**YWHAB – 14-3-3 protein theta, Felis catus [M3WFK3]**

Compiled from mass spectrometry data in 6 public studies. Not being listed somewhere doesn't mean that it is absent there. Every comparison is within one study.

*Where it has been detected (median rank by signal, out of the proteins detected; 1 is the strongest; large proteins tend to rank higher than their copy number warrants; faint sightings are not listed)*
renal cortex | #220 of 2600 (1 study)
connective tissue | #210 of 1800 (1 study)
renal medulla | #290 of 2400 (1 study)
brain | #230 of 1300 (1 study)
heart | #270 of 530 (1 study)
oocytes | #750 of 3200 (1 study)
blood serum | #960 of 1600 (1 study)